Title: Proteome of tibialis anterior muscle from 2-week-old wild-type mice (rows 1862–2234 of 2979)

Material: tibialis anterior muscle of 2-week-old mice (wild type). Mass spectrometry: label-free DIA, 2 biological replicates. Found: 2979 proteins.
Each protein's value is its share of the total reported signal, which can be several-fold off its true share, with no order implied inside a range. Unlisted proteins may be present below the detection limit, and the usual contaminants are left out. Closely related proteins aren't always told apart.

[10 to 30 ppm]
- 2310061I04Rik (RIKEN cDNA 2310061I04 gene)
- Aamp (Angio-associated migratory protein)
- Abcd2 (ATP-binding cassette sub-family D member 2)
- Abcf3 (ATP-binding cassette sub-family F member 3)
- Abhd12 (Lysophosphatidylserine lipase ABHD12)
- Abra (Actin-binding Rho-activating protein)
- Abraxas2 (BRISC complex subunit Abraxas 2)
- Acox1 (Peroxisomal acyl-coenzyme A oxidase 1)
- Acp6 (Lysophosphatidic acid phosphatase type 6)
- Acsf3 (Malonate--CoA ligase ACSF3, mitochondrial)
- Acsl3 (Fatty acid CoA ligase Acsl3)
- Acsl4 (Long-chain-fatty-acid--CoA ligase 4)
- Actr10 (Actin-related protein 10)
- Acy1 (Aminoacylase-1)
- Adck1 (AarF domain-containing protein kinase 1)
- Afg1l (AFG1-like ATPase)
- Agpat5 (1-acyl-sn-glycerol-3-phosphate acyltransferase epsilon)
- Agps (Alkyldihydroxyacetonephosphate synthase, peroxisomal)
- Akap12 (A-kinase anchor protein 12)
- Aldh1a1 (Aldehyde dehydrogenase 1A1)
- Alkbh3 (Alpha-ketoglutarate-dependent dioxygenase alkB homolog 3)
- Amacr (Alpha-methylacyl-CoA racemase)
- Api5 (Apoptosis inhibitor 5)
- Apip (Methylthioribulose-1-phosphate dehydratase)
- Arfgap2 (ADP-ribosylation factor GTPase-activating protein 2)
- Arhgef6 (Rho guanine nucleotide exchange factor 6)
- Arih1 (E3 ubiquitin-protein ligase ARIH1)
- Arih2 (E3 ubiquitin-protein ligase ARIH2)
- Arpc1a (Actin-related protein 2/3 complex subunit 1A)
- Arpc1b (Actin-related protein 2/3 complex subunit 1B)
- Asb2 (Ankyrin repeat and SOCS box protein 2)
- Atl3 (Atlastin-3)
- Atox1 (Copper transport protein ATOX1)
- Atp6v1g1 (V-type proton ATPase subunit G 1)
- Atpaf1 (ATP synthase mitochondrial F1 complex assembly factor 1)
- Atxn2 (Ataxin-2)
- Bak1 (Bcl-2 homologous antagonist/killer)
- Bax (Apoptosis regulator BAX)
- Bcap29 (B-cell receptor-associated protein 29)
- Bpnt1 (3'(2'),5'-bisphosphate nucleotidase 1)
- Cap1 (Adenylyl cyclase-associated protein 1)
- Cast (Calpastatin)
- Cbr2 (Carbonyl reductase [NADPH] 2)
- Ccdc47 (PAT complex subunit CCDC47)
- Ccs (Copper chaperone for superoxide dismutase)
- Cdv3 (Protein CDV3)
- Chd4 (Chromodomain-helicase-DNA-binding protein 4)
- Clasp1 (CLIP-associating protein 1)
- Clcn1 (Chloride channel protein 1)
- Clic4 (Chloride intracellular channel protein 4)
- Clint1 (Clathrin interactor 1)
- Clpb (Mitochondrial disaggregase)
- Cltb (Clathrin light chain B)
- Clu (Clusterin)
- Cma1 (Chymase)
- Cnot10 (CCR4-NOT transcription complex subunit 10)
- Coa7 (Cytochrome c oxidase assembly factor 7)
- Col11a1 (Collagen alpha-1(XI) chain)
- Col2a1 (Collagen alpha-1(II) chain)
- Colgalt1 (Procollagen galactosyltransferase 1)
- Cope (Coatomer subunit epsilon)
- Coro7 (Coronin-7)
- Cox7a2l (Cytochrome c oxidase subunit 7A2-like, mitochondrial)
- Cp (Ceruloplasmin)
- Cpox (Oxygen-dependent coproporphyrinogen-III oxidase, mitochondrial)
- Cpped1 (Serine/threonine-protein phosphatase CPPED1)
- Cryz (Quinone oxidoreductase)
- Csnk2a2 (Casein kinase II subunit alpha')
- Csnk2b (Casein kinase II subunit beta)
- Csrp1 (Cysteine and glycine-rich protein 1)
- Cstb (Cystatin-B)
- Ctnnb1 (Catenin beta-1)
- Ctsl (Procathepsin L)
- Cul1 (Cullin-1)
- Cyb5a (Cytochrome b5)
- Cygb (Cytoglobin)
- Dbn1 (Drebrin)
- Dcaf7 (DDB1- and CUL4-associated factor 7)
- Ddx19a (ATP-dependent RNA helicase DDX19A)
- Dek (Protein DEK)
- Denr (Density-regulated protein)
- Deptor (DEP domain-containing mTOR-interacting protein)
- Dhodh (Dihydroorotate dehydrogenase (quinone), mitochondrial)
- Dhrs7b (Dehydrogenase/reductase SDR family member 7B)
- Dnase1l1 (Deoxyribonuclease-1-like 1)
- Dpep1 (Dipeptidase 1)
- Dpp4 (Dipeptidyl peptidase 4)
- Dusp28 (Dual specificity phosphatase 28)
- Dynll2 (Dynein light chain 2, cytoplasmic)
- Echdc3 (Enoyl-CoA hydratase domain-containing protein 3, mitochondrial)
- Eef1e1 (Eukaryotic translation elongation factor 1 epsilon-1)
- Eif2b1 (Translation initiation factor eIF2B subunit alpha)
- Eif2b3 (Eukaryotic translation initiation factor 2B, subunit 3)
- Eif2b4 (Translation initiation factor eIF2B subunit delta)
- Eif2b5 (Translation initiation factor eIF2B subunit epsilon)
- Eloc (Elongin-C)
- Emc6 (ER membrane protein complex subunit 6)
- Emc8 (ER membrane protein complex subunit 8)
- Engase (Cytosolic endo-beta-N-acetylglucosaminidase)
- Ensa (Alpha-endosulfine)
- Epb41 (Protein 4.1)
- Ephx1 (Epoxide hydrolase 1)
- Epm2aip1 (EPM2A-interacting protein 1)
- Eps15l1 (Epidermal growth factor receptor substrate 15-like 1)
- Ergic3 (Endoplasmic reticulum-Golgi intermediate compartment protein 3)
- Eri3 (ERI1 exoribonuclease 3)
- Esyt2 (Extended synaptotagmin-2)
- Etfrf1 (Electron transfer flavoprotein regulatory factor 1)
- Ezr (Ezrin)
- Faf1 (FAS-associated factor 1)
- Faf2 (FAS-associated factor 2)
- Flad1 (FAD synthase)
- Fntb (Protein farnesyltransferase subunit beta)
- Fyco1 (FYVE and coiled-coil domain-containing protein 1)
- Ganc (Neutral alpha-glucosidase C)
- Gc (Vitamin D-binding protein)
- Get4 (Golgi to ER traffic protein 4 homolog)
- Gfm2 (Ribosome-releasing factor 2, mitochondrial)
- Gfpt1 (Glutamine--fructose-6-phosphate aminotransferase [isomerizing] 1)
- Gimap4 (GTPase IMAP family member 4)
- Gnai3 (Guanine nucleotide-binding protein G(i) subunit alpha-3)
- Gnb1 (Guanine nucleotide-binding protein G(I)/G(S)/G(T) subunit beta-1)
- Gorasp2 (Golgi reassembly-stacking protein 2)
- Gpam (Glycerol-3-phosphate acyltransferase 1, mitochondrial)
- Grpel1 (GrpE protein homolog 1, mitochondrial)
- Grsf1 (G-rich sequence factor 1)
- Gsta4 (Glutathione S-transferase A4)
- Gtpbp1 (GTP-binding protein 1)
- Gucy1b1 (Guanylate cyclase soluble subunit beta-1)
- Hbs1l (HBS1-like protein)
- Hif1an (Hypoxia-inducible factor 1-alpha inhibitor)
- Hint2 (Adenosine 5'-monophosphoramidase HINT2)
- Hnrnpll (Heterogeneous nuclear ribonucleoprotein L-like)
- Hnrnpul1 (Heterogeneous nuclear ribonucleoprotein U-like protein 1)
- Hras (GTPase HRas)
- Hrg (Histidine-rich glycoprotein)
- Hspbp1 (Hsp70-binding protein 1)
- Iba57 (Iron-sulfur cluster assembly factor IBA57, mitochondrial)
- Igbp1 (Immunoglobulin-binding protein 1)
- Igf2r (Cation-independent mannose-6-phosphate receptor)
- Igkc (Immunoglobulin kappa constant)
- Ilf2 (Interleukin enhancer-binding factor 2)
- Impa2 (Inositol monophosphatase 2)
- Isoc2a (Isochorismatase domain-containing protein 2A)
- Itga1 (Integrin alpha-1)
- Itga6 (Integrin alpha-6)
- Itih2 (Inter-alpha-trypsin inhibitor heavy chain H2)
- Itih4 (Inter alpha-trypsin inhibitor, heavy chain 4)
- Itih5 (Inter-alpha-trypsin inhibitor heavy chain H5)
- Klc1 (Kinesin light chain 1)
- Klc2 (Kinesin light chain 2)
- Kpna4 (Importin subunit alpha-3)
- Kyat1 (Kynurenine--oxoglutarate transaminase 1)
- Kyat3 (Kynurenine--oxoglutarate transaminase 3)
- Lancl2 (LanC-like protein 2)
- Larp1 (La-related protein 1)
- Lars2 (Probable leucine--tRNA ligase, mitochondrial)
- Lcp1 (Plastin-2)
- Lman2l (VIP36-like protein)
- Lnpep (Leucyl-cystinyl aminopeptidase)
- Lpin1 (Phosphatidate phosphatase LPIN1)
- Lpl (Lipoprotein lipase)
- Lrp1 (Prolow-density lipoprotein receptor-related protein 1)
- Lrrc57 (Leucine-rich repeat-containing protein 57)
- Lrrfip1 (Leucine-rich repeat flightless-interacting protein 1)
- Lsm2 (U6 snRNA-associated Sm-like protein LSm2)
- Lsm6 (U6 snRNA-associated Sm-like protein LSm6)
- Luc7l2 (Putative RNA-binding protein Luc7-like 2)
- Ly6c1 (Lymphocyte antigen 6C1)
- Macroh2a2 (Core histone macro-H2A.2)
- Maip1 (m-AAA protease-interacting protein 1, mitochondrial)
- Maoa (Amine oxidase [flavin-containing] A)
- Mapk9 (Mitogen-activated protein kinase 9)
- Mapt (Microtubule-associated protein tau)
- Marchf5 (E3 ubiquitin-protein ligase MARCHF5)
- Mcat (Malonyl-CoA-acyl carrier protein transacylase, mitochondrial)
- Mest (Mesoderm-specific transcript protein)
- Minpp1 (Multiple inositol polyphosphate phosphatase 1)
- Mrpl1 (Large ribosomal subunit protein uL1m)
- Mrpl11 (Large ribosomal subunit protein uL11m)
- Mrpl15 (Large ribosomal subunit protein uL15m)
- Mrpl2 (Large ribosomal subunit protein uL2m)
- Mrpl20 (Large ribosomal subunit protein bL20m)
- Mrpl22 (Large ribosomal subunit protein uL22m)
- Mrpl28 (Large ribosomal subunit protein bL28m)
- Mrpl46 (Large ribosomal subunit protein mL46)
- Mrpl53 (Large ribosomal subunit protein mL53)
- Mrps10 (Small ribosomal subunit protein uS10m)
- Mrps14 (Small ribosomal subunit protein uS14m)
- Mrps27 (Small ribosomal subunit protein mS27)
- Mrps33 (Small ribosomal subunit protein mS33)
- Mrps35 (Small ribosomal subunit protein mS35)
- Mrps6 (Small ribosomal subunit protein bS6m)
- Mrps7 (Small ribosomal subunit protein uS7m)
- Mta2 (Metastasis-associated protein MTA2)
- Mterf2 (Transcription termination factor 2, mitochondrial)
- Mtfr1l (Mitochondrial fission regulator 1-like)
- Myh15 (Myosin, heavy chain 15)
- Myh6 (Myosin-6)
- Myo18b (Myosin XVIIIb)
- Myo1b (Unconventional myosin-Ib)
- Naa10 (N-alpha-acetyltransferase 10)
- Naa25 (N-alpha-acetyltransferase 25, NatB auxiliary subunit)
- Nae1 (NEDD8-activating enzyme E1 regulatory subunit)
- Napg (Gamma-soluble NSF attachment protein)
- Naxd (ATP-dependent (S)-NAD(P)H-hydrate dehydratase)
- Ndrg1 (Protein NDRG1)
- Ndufaf1 (Complex I intermediate-associated protein 30, mitochondrial)
- Ndufaf4 (NADH dehydrogenase [ubiquinone] 1 alpha subcomplex assembly factor 4)
- Ndufaf6 (NADH dehydrogenase (ubiquinone) complex I, assembly factor 6)
- Nfs1 (Cysteine desulfurase)
- Niban1 (Protein Niban 1)
- Nmnat3 (Nicotinamide/nicotinic acid mononucleotide adenylyltransferase 3)
- Nop58 (Nucleolar protein 58)
- Nt5c2 (Cytosolic purine 5'-nucleotidase)
- Nt5dc3 (5'-nucleotidase domain-containing protein 3)
- Ntpcr (Cancer-related nucleoside-triphosphatase homolog)
- Nucb1 (Nucleobindin-1)
- Nudc (Nuclear migration protein nudC)
- Nudt16 (U8 snoRNA-decapping enzyme)
- Nudt19 (Acyl-coenzyme A diphosphatase NUDT19)
- Nup155 (Nuclear pore complex protein Nup155)
- Nxn (Nucleoredoxin)
- Ociad2 (OCIA domain-containing protein 2)
- Ostf1 (Osteoclast-stimulating factor 1)
- Palm (Paralemmin-1)
- Parp1 (Poly [ADP-ribose] polymerase 1)
- Parp3 (Protein mono-ADP-ribosyltransferase PARP3)
- Parvb (Beta-parvin)
- Pc (Pyruvate carboxylase, mitochondrial)
- Pcyt2 (Ethanolamine-phosphate cytidylyltransferase)
- Pdcd5 (Programmed cell death protein 5)
- Pde6d (Retinal rod rhodopsin-sensitive cGMP 3',5'-cyclic phosphodiesterase subunit delta)
- Pfkl (ATP-dependent 6-phosphofructokinase, liver type)
- Pgam5 (Serine/threonine-protein phosphatase PGAM5, mitochondrial)
- Phospho1 (Phosphoethanolamine/phosphocholine phosphatase)
- Pigs (GPI-anchor transamidase component PIGS)
- Pik3r1 (Phosphatidylinositol 3-kinase regulatory subunit alpha)
- Pkn1 (Serine/threonine-protein kinase N1)
- Plcd4 (1-phosphatidylinositol 4,5-bisphosphate phosphodiesterase delta-4)
- Pnkp (Bifunctional polynucleotide phosphatase/kinase)
- Pnn (Pinin)
- Por (NADPH--cytochrome P450 reductase)
- Ppil1 (Peptidyl-prolyl cis-trans isomerase-like 1)
- Ppme1 (Protein phosphatase methylesterase 1)
- Ppp2r3a (3222402P14Rik protein)
- Ppp2r5d (Serine/threonine-protein phosphatase 2A 56 kDa regulatory subunit)
- Ppp5c (Serine/threonine-protein phosphatase 5)
- Ppp6c (Serine/threonine-protein phosphatase 6 catalytic subunit)
- Prob1 (Proline-rich basic protein 1)
- Prxl2a (Peroxiredoxin-like 2A)
- Psmd5 (26S proteasome non-ATPase regulatory subunit 5)
- Psme2 (Proteasome activator complex subunit 2)
- Psme3 (Proteasome activator complex subunit 3)
- Ptpmt1 (Phosphatidylglycerophosphatase and protein-tyrosine phosphatase 1)
- Ptpn11 (Tyrosine-protein phosphatase non-receptor type 11)
- Pxdn (Peroxidasin homolog)
- Pxmp2 (Peroxisomal membrane protein 2)
- Pxn (Paxillin)
- Q91V76 (Ester hydrolase C11orf54 homolog)
- Qki (KH domain-containing RNA-binding protein QKI)
- Rab12 (Ras-related protein Rab-12)
- Rab24 (Ras-related protein Rab-24)
- Rab35 (Ras-related protein Rab-35)
- Rabggta (Geranylgeranyl transferase type-2 subunit alpha)
- Rad21 (Double-strand-break repair protein rad21 homolog)
- Rad23a (UV excision repair protein RAD23 homolog A)
- Rangap1 (Ran GTPase-activating protein 1)
- Rap1gds1 (Rap1 GTPase-GDP dissociation stimulator 1)
- Rbbp9 (Serine hydrolase RBBP9)
- Rbfox2 (RNA binding protein fox-1 homolog 2)
- Rbm14 (RNA-binding protein 14)
- Rbm8a (RNA-binding protein 8A)
- Rbp1 (Retinol-binding protein 1)
- Rdh14 (Retinol dehydrogenase 14)
- Retreg3 (Reticulophagy regulator 3)
- Rexo2 (Oligoribonuclease, mitochondrial)
- Rhot1 (Mitochondrial Rho GTPase 1)
- Rhot2 (Mitochondrial Rho GTPase 2)
- Rmnd1 (Required for meiotic nuclear division protein 1 homolog)
- Rnf14 (E3 ubiquitin-protein ligase RNF14)
- Rock2 (Rho-associated protein kinase 2)
- Rpl22l1 (Ribosomal protein eL22-like 1)
- Rpl37 (Large ribosomal subunit protein eL37)
- Rprd1b (Regulation of nuclear pre-mRNA domain-containing protein 1B)
- Rps6kb2 (Ribosomal protein S6 kinase beta-2)
- S100a11 (Protein S100-A11)
- Sars2 (Serine--tRNA ligase, mitochondrial)
- Scfd1 (Sec1 family domain-containing protein 1)
- Scn1b (Sodium channel regulatory subunit beta-1)
- Scrn2 (Secernin-2)
- Sec24a (Protein transport protein Sec24A)
- Sec24c (Sec24-related gene family, member C (S. cerevisiae))
- Sec24d (Sec24-related gene family, member D (S. cerevisiae))
- Sec62 (Translocation protein SEC62)
- Sephs1 (Selenide, water dikinase 1)
- Septin9 (Septin-9)
- Serhl (Serine hydrolase-like protein)
- Serpinf2 (Alpha-2-antiplasmin)
- Setd7 (Histone-lysine N-methyltransferase SETD7)
- Sf3b1 (Splicing factor 3B subunit 1)
- Sf3b2 (Splicing factor 3B subunit 2)
- Sh3bgrl (Adapter Sh3bgrl)
- Sh3bgrl3 (SH3 domain-binding glutamic acid-rich-like protein 3)
- Shmt1 (Serine hydroxymethyltransferase, cytosolic)
- Skic3 (Superkiller complex protein 3)
- Slc25a19 (Mitochondrial thiamine pyrophosphate carrier)
- Slc25a22 (Mitochondrial glutamate carrier 1)
- Slc25a42 (Mitochondrial coenzyme A transporter SLC25A42)
- Slc25a46 (Mitochondrial outer membrane protein SLC25A46)
- Slc3a2 (Amino acid transporter heavy chain SLC3A2)
- Slc4a1 (Band 3 anion transport protein)
- Slirp (SRA stem-loop-interacting RNA-binding protein, mitochondrial)
- Smarcc2 (SWI/SNF complex subunit SMARCC2)
- Snrnp200 (U5 small nuclear ribonucleoprotein 200 kDa helicase)
- Snrnp70 (U1 small nuclear ribonucleoprotein 70 kDa)
- Snrpb2 (U2 small nuclear ribonucleoprotein B'')
- Snx6 (Sorting nexin-6)
- Snx9 (Sorting nexin-9)
- Sorbs1 (Sorbin and SH3 domain-containing protein 1)
- Spag9 (C-Jun-amino-terminal kinase-interacting protein 4)
- Sqor (Sulfide:quinone oxidoreductase, mitochondrial)
- Sqstm1 (Sequestosome-1)
- Srp68 (Signal recognition particle subunit SRP68)
- Srp72 (Signal recognition particle subunit SRP72)
- Srrm2 (Serine/arginine repetitive matrix protein 2)
- Strip1 (Striatin-interacting protein 1)
- Stx7 (Syntaxin-7)
- Stxbp1 (Syntaxin-binding protein 1)
- Styxl2 (Serine/threonine/tyrosine-interacting-like protein 2)
- Sult1a1 (Sulfotransferase 1A1)
- Sun1 (SUN domain-containing protein 1)
- Tacc2 (Transforming acidic coiled-coil-containing protein 2)
- Tango2 (Transport and Golgi organization 2 homolog)
- Tbc1d1 (TBC1 domain family member 1)
- Tbc1d15 (TBC1 domain family member 15)
- Tbcb (Tubulin-folding cofactor B)
- Tbcel (Tubulin-specific chaperone cofactor E-like protein)
- Tcerg1 (Transcription elongation regulator 1)
- Thnsl2 (Threonine synthase-like 2)
- Thrap3 (Thyroid hormone receptor-associated protein 3)
- Tial1 (Nucleolysin TIAR)
- Timm22 (Mitochondrial import inner membrane translocase subunit Tim22)
- Tinagl1 (Tubulointerstitial nephritis antigen-like)
- Tjp1 (Tight junction protein 1)
- Tmem38b (Trimeric intracellular cation channel type B)
- Tmx3 (Protein disulfide-isomerase TMX3)
- Tnc (Tenascin)
- Top1 (DNA topoisomerase 1)
- Top3b (DNA topoisomerase 3-beta-1)
- Tpp1 (Tripeptidyl-peptidase 1)
- Tpr (Nucleoprotein TPR)
- Trappc1 (Trafficking protein particle complex subunit 1)
- Trappc3 (Trafficking protein particle complex subunit 3)
- Trim55 (Tripartite motif-containing 55)
- Trim63 (E3 ubiquitin-protein ligase TRIM63)
- Ubap2 (Ubiquitin-associated protein 2)
- Ubap2l (Ubiquitin-associated protein 2-like)
- Ubr3 (E3 ubiquitin-protein ligase UBR3)
- Ufl1 (E3 UFM1-protein ligase 1)
- Ugdh (UDP-glucose 6-dehydrogenase)
- Uqcc2 (Ubiquinol-cytochrome c reductase complex assembly factor 2)
- Uqcc5 (Ubiquinol-cytochrome c reductase complex assembly factor 5)
- Uros (Uroporphyrinogen-III synthase)
- Usp10 (Ubiquitin carboxyl-terminal hydrolase 10)
- Usp24 (Ubiquitin carboxyl-terminal hydrolase 24)
- Usp4 (Ubiquitin carboxyl-terminal hydrolase 4)
- Vps29 (Vacuolar protein sorting-associated protein 29)
- Wipi1 (WD repeat domain phosphoinositide-interacting protein 1)
- Wwp1 (NEDD4-like E3 ubiquitin-protein ligase WWP1)
- Xirp2 (Xin actin-binding repeat-containing protein 2)
- Xpo7 (Exportin-7)
- Yme1l1 (ATP-dependent zinc metalloprotease YME1L1)